# Chlorocebus sabaeus DLGAP4 – DLG associated protein 4

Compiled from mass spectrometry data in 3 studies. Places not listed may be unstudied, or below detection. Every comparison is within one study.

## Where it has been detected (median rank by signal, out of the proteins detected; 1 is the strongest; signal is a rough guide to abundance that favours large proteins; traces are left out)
Vero E6 cells | no. 950 of 5100 (2 studies, 450 to 1500)
Vero E6 cells (Chlorocebus sabaeus with Severe acute respiratory syndrome coronavirus 2) | no. 1500 of 5200 (2 studies, 1400 to 1600)
COS-7 cells | no. 5200 of 7900 (1 study)